Title: DoxX subfamily protein, putative (MSMEG_3255) in Mycolicibacterium smegmatis

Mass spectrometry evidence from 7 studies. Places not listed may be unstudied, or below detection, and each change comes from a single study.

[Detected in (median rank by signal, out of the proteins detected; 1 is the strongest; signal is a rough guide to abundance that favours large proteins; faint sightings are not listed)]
* cultured cells [rank 310 of 2800 (7 studies, 63 to 1800)]

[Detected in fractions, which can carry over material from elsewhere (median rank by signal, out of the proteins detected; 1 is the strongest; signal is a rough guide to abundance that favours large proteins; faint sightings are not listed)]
* cultured cells, ribosomes [rank 140 of 3100 (1 study)]

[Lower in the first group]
* riboflavin supplementation vs none, in Mycolicibacterium smegmatis wild-type cells grown to mid-log phase in 7H9 medium: 1.6x (n=3)